## TG 16:1_18:3_18:3

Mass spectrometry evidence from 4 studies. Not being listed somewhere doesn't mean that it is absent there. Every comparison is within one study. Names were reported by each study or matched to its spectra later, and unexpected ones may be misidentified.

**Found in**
- skeletal muscle (Danio rerio); 1 study
- fruit (Fragaria x ananassa); 1 study
- whole body (Haemonchus contortus); 1 study
- inguinal adipose tissue (Mus musculus); 1 study
- perigonadal adipose tissue (Mus musculus); 1 study
- fruit (Solanum lycopersicum); 1 study